== RHTO_05613 (Glutathione S-transferase) in Rhodotorula toruloides ==

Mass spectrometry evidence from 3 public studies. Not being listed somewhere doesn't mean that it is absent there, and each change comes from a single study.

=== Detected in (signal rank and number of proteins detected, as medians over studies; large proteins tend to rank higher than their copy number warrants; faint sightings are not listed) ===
cultured cells	#1300 of 3000 (2 studies, 840 to 1800)

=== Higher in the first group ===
xylose vs glucose as sole carbon source, in Rhodotorula toruloides CBS 14 cells grown in batch bioreactor cultures under nitrogen limitation: 3.4-fold (n=3)
xylose vs glucose as carbon source, exponential phase, in Rhodotorula toruloides CCT 7815 cells grown in batch bioreactors in chemically defined mineral medium: 36-fold (n=2)